# Mus musculus Calponin-3 (Cnn3) [Q9DAW9] (entries 1 to 220 of 441)

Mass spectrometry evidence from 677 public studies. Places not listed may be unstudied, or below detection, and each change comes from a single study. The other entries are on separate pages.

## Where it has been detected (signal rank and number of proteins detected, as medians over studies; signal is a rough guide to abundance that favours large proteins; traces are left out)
calvarial osteoblasts [no. 130 of 4800 (1 study)]
aorta [no. 100 of 2800 (6 studies, 79 to 240)]
aortic root [no. 98 of 2400 (1 study)]
thoracic aorta [no. 130 of 4400 (2 studies, 130 to 140)]
C2C12 cells [no. 190 of 6100 (2 studies, 140 to 250)]
muscle stem cells [no. 200 of 5900 (2 studies, 190 to 220)]
cortico-hippocampal neurons [no. 180 of 3800 (1 study)]
pluripotent stem cells [no. 240 of 7000 (1 study)]
CLU177 cells [no. 190 of 4100 (1 study)]
tenocytes [no. 280 of 6200 (1 study)]
suprachiasmatic nucleus [no. 140 of 1500 (1 study)]
granulosa cells [no. 210 of 3200 (1 study)]
spinal cord neural stem cells [no. 270 of 5400 (1 study)]
bEnd.3 cells [no. 280 of 5300 (2 studies, 190 to 360)]
Pfa1 cells [no. 240 of 4100 (1 study)]
neocortex [no. 280 of 5100 (1 study)]
embryonic fibroblasts [no. 280 of 4800 (26 studies, middle half 190 to 440)]
astrocytes [no. 330 of 6800 (2 studies, 38 to 620)]
TtT/GF cells [no. 180 of 2000 (1 study)]
CGR8 cells [no. 310 of 6000 (1 study)]
embryo head [no. 350 of 7400 (1 study)]
renal proximal tubule cells [no. 200 of 2000 (1 study)]
cortical thymic epithelial cells [no. 240 of 2900 (1 study)]
iKras PDAC cells [no. 320 of 5100 (1 study)]
cancer-associated fibroblasts [no. 340 of 5500 (1 study)]
aortic arch [no. 210 of 1900 (2 studies, 200 to 210)]
head [no. 370 of 5800 (1 study)]
Renca cells [no. 160 of 920 (1 study)]
lung fibroblasts [no. 440 of 7100 (1 study)]
MPC3 cells [no. 270 of 2500 (1 study)]
hepatoma cells [no. 500 of 8600 (1 study)]
Hepa 1-6 cells [no. 430 of 6100 (2 studies, 280 to 580)]
skin fibroblasts [no. 400 of 5400 (1 study)]
pericytes [no. 390 of 5000 (1 study)]
small cell lung cancer cells [no. 420 of 5700 (1 study)]
NIH-3T3 cells [no. 380 of 4600 (8 studies, middle half 280 to 700)]
pancreatic epithelial cells [no. 420 of 5400 (1 study)]
MEF cells [no. 410 of 5100 (1 study)]
somites [no. 500 of 7500 (1 study)]
pancreatic cancer cells [no. 490 of 7100 (1 study)]
stomach [no. 520 of 7700 (3 studies, 420 to 680)]
anterior presomitic mesoderm [no. 520 of 7500 (1 study)]
neural stem cells [no. 370 of 3600 (4 studies, 130 to 600)]
mIMCD-3 cells [no. 450 of 5100 (2 studies, 350 to 540)]
lens fiber cells [no. 300 of 2300 (1 study)]
hematopoietic progenitor cells [no. 520 of 6600 (1 study)]
embryonic cerebral cortex [no. 520 of 6200 (2 studies, 260 to 770)]
reprogrammed hepatocytes [no. 410 of 3800 (1 study)]
Pfa1 embryonic fibroblasts [no. 290 of 1900 (1 study)]
kidney glomerulus [no. 620 of 8800 (1 study)]
C2C12 myotubes [no. 410 of 3800 (3 studies, 47 to 440)]
tail tendon [no. 320 of 2300 (1 study)]
3T3-L1 adipocytes [no. 370 of 3000 (1 study)]
posterior presomitic mesoderm [no. 580 of 7400 (1 study)]
spinal cord stem cell cultures [no. 480 of 4900 (1 study)]
ovary [no. 570 of 6900 (2 studies, 420 to 720)]
embryonic stem cells [no. 490 of 4900 (26 studies, middle half 360 to 640)]
B16-F10 cells [no. 610 of 7400 (1 study)]
cortical astrocytes [no. 440 of 3900 (2 studies, 44 to 840)]
mini-oocytes [no. 570 of 6000 (1 study)]
glomeruli [no. 730 of 9700 (1 study)]
sciatic nerve [no. 540 of 5500 (6 studies, 340 to 890)]
cardiac endothelial cells [no. 340 of 2100 (1 study)]
oocytes and preimplantation embryos [no. 400 of 2600 (1 study)]
cochlea [no. 280 of 1300 (1 study)]
NCU10K cells [no. 480 of 3600 (1 study)]
primary myoblasts [no. 580 of 5000 (2 studies, 250 to 900)]
glomerular endothelial cells [no. 520 of 4000 (1 study)]
retinal progenitor cells [no. 580 of 4700 (1 study)]
blastocyst [no. 540 of 4200 (5 studies, 270 to 1200)]
podocytes [no. 630 of 5500 (2 studies, 24 to 1200)]
LLC cells [no. 630 of 5500 (1 study)]
thymus [no. 760 of 7800 (3 studies, 550 to 840)]
spleen B cells [no. 660 of 5900 (2 studies, 610 to 710)]
full-grown oocytes [no. 490 of 3200 (2 studies, 270 to 700)]
liver endothelial cells [no. 550 of 4100 (1 study)]
1-cell embryo [no. 430 of 2500 (1 study)]
cortical cultures [no. 450 of 2700 (2 studies, 420 to 480)]
muscle satellite cells [no. 450 of 2700 (1 study)]
B16 cells [no. 660 of 5600 (1 study)]
dorsal root ganglion [no. 780 of 7900 (3 studies, 590 to 1100)]
gastruloids [no. 630 of 5000 (1 study)]
kidney tubules [no. 710 of 6100 (2 studies, 590 to 830)]
kidney medullary cells [no. 590 of 4200 (1 study)]
glomerulus [no. 600 of 4200 (5 studies, 490 to 810)]
peripheral nerve [no. 510 of 2900 (1 study)]
orthotopic ovarian tumor [no. 290 of 930 (1 study)]
neural progenitor cells [no. 470 of 2400 (3 studies, 190 to 740)]
primary hepatocytes [no. 680 of 4900 (2 studies, 490 to 880)]
fibroblasts [no. 790 of 6400 (2 studies, 690 to 900)]
cortical cultures (Mus musculus with Human alphaherpesvirus 1) [no. 640 of 4100 (1 study)]
cardiac outflow tract [no. 810 of 6200 (1 study)]
lens [no. 570 of 3100 (2 studies, 520 to 620)]
RIL-175 cells [no. 450 of 1900 (1 study)]
B cells [no. 820 of 6000 (3 studies, 580 to 1300)]
mammary tumor cells [no. 560 of 2800 (2 studies, 210 to 910)]
LM3 cells [no. 820 of 5800 (1 study)]
cortical neurons (Mus musculus with West Nile virus) [no. 750 of 4800 (1 study)]
bone marrow pro/pre-B cells [no. 700 of 4200 (1 study)]
liver sinusoidal endothelial cells [no. 880 of 6500 (1 study)]
hippocampal slice culture [no. 470 of 1800 (1 study)]
lung [no. 840 of 5700 (19 studies, middle half 450 to 960)]
hepatocellular carcinoma tumor [no. 370 of 1100 (1 study)]
hippocampal neurons [no. 960 of 7300 (2 studies, 540 to 1400)]
pre-B cells [no. 630 of 3000 (2 studies, 530 to 730)]
Neuro-2a cells [no. 960 of 6900 (3 studies, 840 to 2600)]
large intestine [no. 1000 of 7300 (1 study)]
brain endothelial cells [no. 770 of 4300 (5 studies, 580 to 980)]
inhibitory forebrain neurons [no. 720 of 3800 (1 study)]
pancreatic cancer organoids [no. 840 of 5100 (1 study)]
lung tumor [no. 840 of 5000 (2 studies, 470 to 1200)]
forepaw [no. 710 of 3500 (1 study)]
forebrain [no. 1100 of 7600 (1 study)]
cecal submucosal edema [no. 550 of 2100 (1 study)]
kidney abscess (Mus musculus with Staphylococcus aureus) [no. 560 of 2100 (1 study)]
C2C12 myoblasts [no. 500 of 1700 (1 study)]
gastric epithelial cells [no. 810 of 4400 (1 study)]
lung adenocarcinoma cells [no. 910 of 5500 (1 study)]
ileum (Mus musculus with Schistosoma mansoni) [no. 400 of 1100 (1 study)]
CT26 cells [no. 570 of 2100 (1 study)]
hepatocytes [no. 930 of 5300 (4 studies, 460 to 2200)]
mesangial cells [no. 760 of 3500 (1 study)]
cultured microglia [no. 1100 of 7000 (1 study)]
periodontal ligament [no. 290 of 500 (1 study)]
prostate [no. 720 of 3100 (2 studies, 630 to 810)]
olfactory bulb [no. 790 of 3600 (3 studies, 600 to 920)]
jejunum [no. 1100 of 6700 (2 studies, 740 to 1400)]
midbrain [no. 950 of 5100 (1 study)]
oocytes [no. 600 of 2000 (6 studies, 440 to 890)]
activated B cells [no. 1200 of 7800 (2 studies, 1000 to 1400)]
cortical neurons [no. 970 of 5200 (8 studies, middle half 710 to 1300)]
neuroblastoma tumor [no. 1200 of 8200 (2 studies, 1200 to 1300)]
pulmonary artery smooth muscle cells [no. 650 of 2200 (1 study)]
blood progenitor cells [no. 1300 of 8300 (1 study)]
intestine [no. 1200 of 7600 (3 studies, 830 to 2200)]
MII oocytes [no. 1000 of 5200 (3 studies, 760 to 1200)]
circle of Willis [no. 910 of 4000 (1 study)]
tendon [no. 790 of 3000 (2 studies, 560 to 1000)]
AML12 cells [no. 940 of 4100 (3 studies, 500 to 970)]
late 1-cell embryo [no. 1100 of 5200 (2 studies, 930 to 1200)]
spleen [no. 1200 of 6300 (12 studies, middle half 870 to 1300)]
germinal vesicle oocytes [no. 930 of 3800 (2 studies, 870 to 980)]
embryo [no. 1100 of 5400 (2 studies, 590 to 1600)]
BV-2 cells [no. 1100 of 5200 (2 studies, 990 to 1200)]
late 2-cell embryo [no. 1100 of 5200 (2 studies, 920 to 1300)]
E0771 cells [no. 1200 of 6000 (1 study)]
KP-1 cells [no. 940 of 3600 (1 study)]
lymph node fibroblastic reticular cells [no. 830 of 2800 (1 study)]
KPK cells [no. 990 of 3700 (1 study)]
Th17 cells [no. 1100 of 4600 (2 studies)]
neural retina [no. 1300 of 6200 (2 studies, 1100 to 1500)]
retina [no. 1000 of 3800 (14 studies, middle half 830 to 1100)]
4-cell embryo [no. 1000 of 3600 (2 studies, 560 to 1500)]
intestinal organoids [no. 1200 of 4600 (3 studies, 1100 to 1200)]
Hoxb8 progenitor cells [no. 1200 of 4800 (1 study)]
cecum [no. 1100 of 4200 (1 study)]
kidney [no. 1300 of 5100 (26 studies, middle half 750 to 1500)]
muscle-tendon junction [no. 1000 of 3400 (1 study)]
lung tumor-derived cells [no. 760 of 1800 (1 study)]
lymph node T cells [no. 1500 of 7000 (1 study)]
2-cell embryo [no. 790 of 1800 (2 studies, 550 to 1000)]
frontal cortex [no. 1400 of 5400 (2 studies, 1200 to 1500)]
gonadal adipose tissue [no. 1500 of 6400 (1 study)]
CD8+ T cells [no. 1500 of 6800 (10 studies, middle half 1500 to 2500)]
spinal cord [no. 1100 of 3300 (5 studies, 770 to 1400)]
cortical GFP-negative cells [no. 1200 of 3900 (2 studies, 1100 to 1400)]
kidney cortex [no. 800 of 1700 (2 studies, 720 to 870)]
middle cerebral artery [no. 640 of 1100 (1 study)]
epididymal white adipose tissue [no. 1500 of 5500 (4 studies, 1300 to 2200)]
cerebral cortex [no. 1600 of 6300 (11 studies, middle half 1500 to 2300)]
brainstem [no. 1400 of 5000 (2 studies, 960 to 1800)]
trachea [no. 710 of 1300 (1 study)]
small mesenteric artery [no. 650 of 1100 (1 study)]
pancreatic beta cells [no. 1000 of 2700 (2 studies, 190 to 1900)]
skin [no. 1000 of 2600 (4 studies, 500 to 1500)]
liver [no. 1400 of 4800 (85 studies, middle half 1100 to 1600)]
cerebellum [no. 1500 of 5500 (9 studies, middle half 1100 to 1700)]
GT1-7 cells [no. 1200 of 3700 (1 study)]
sublingual gland [no. 1300 of 3900 (1 study)]
ileum [no. 1300 of 3600 (2 studies, 420 to 2100)]
kidney (Mus musculus with Mouse kidney parvovirus) [no. 970 of 2100 (1 study)]
ML-1 cells [no. 1800 of 7000 (1 study)]
subcutaneous white adipose tissue [no. 1700 of 6100 (3 studies, 1500 to 1900)]
spermatogonia [no. 1700 of 5900 (2 studies, 1600 to 1800)]
right atrium [no. 1700 of 5500 (2 studies, 850 to 2500)]
pancreatic islets [no. 1700 of 5900 (5 studies, 910 to 2100)]
morula [no. 1500 of 4300 (2 studies, 820 to 2100)]
hypothalamus [no. 1700 of 6000 (7 studies, 760 to 2400)]
small intestine [no. 1800 of 6000 (2 studies, 1600 to 1900)]
marginal zone B cells [no. 1600 of 4900 (1 study)]
splenic marginal zone B cells [no. 1600 of 4900 (1 study)]
back skin [no. 1400 of 3600 (1 study)]
lacrimal gland [no. 900 of 1500 (1 study)]
submandibular gland [no. 1500 of 3900 (1 study)]
colon [no. 1400 of 3300 (12 studies, middle half 1100 to 1500)]
8-cell embryo [no. 1500 of 3900 (2 studies, 920 to 2000)]
superior mesenteric artery [no. 1200 of 2400 (1 study)]
cortical projection neurons [no. 910 of 1400 (1 study)]
thalamus [no. 2300 of 8800 (1 study)]
prefrontal cortex [no. 1800 of 5600 (4 studies, 1500 to 2300)]
abscess interface (Mus musculus with Staphylococcus aureus) [no. 1200 of 2200 (1 study)]
cortex [no. 1900 of 5400 (2 studies, 1500 to 2300)]
left atrium [no. 1900 of 5300 (2 studies, 1100 to 2600)]
MH22a cells [no. 2100 of 6300 (1 study)]
brain [no. 1900 of 5200 (40 studies, middle half 1400 to 2200)]
skeletal muscle [no. 1600 of 3800 (9 studies, middle half 1100 to 2000)]
corpus callosum [no. 1900 of 5100 (2 studies, 1700 to 2100)]
T cells [no. 2200 of 6800 (2 studies, 2100 to 2200)]
heart [no. 1800 of 4400 (21 studies, middle half 1400 to 2200)]
fetal liver HSPCs [no. 1600 of 3800 (1 study)]
hippocampus [no. 1800 of 4500 (37 studies, middle half 1200 to 2100)]
spinal cord macrophages [no. 2400 of 8400 (1 study)]
striatum [no. 2000 of 5700 (7 studies, 1100 to 3300)]
nucleus accumbens [no. 2000 of 5400 (1 study)]
microglia [no. 1700 of 4100 (4 studies, 720 to 3200)]
left ventricle [no. 1900 of 4900 (4 studies, 1400 to 2200)]
muscle [no. 1600 of 3500 (2 studies, 1200 to 2000)]
diaphragm [no. 2100 of 6100 (1 study)]
pancreas [no. 2400 of 7400 (2 studies, 2100 to 2600)]
MIN6 cells [no. 2500 of 8300 (1 study)]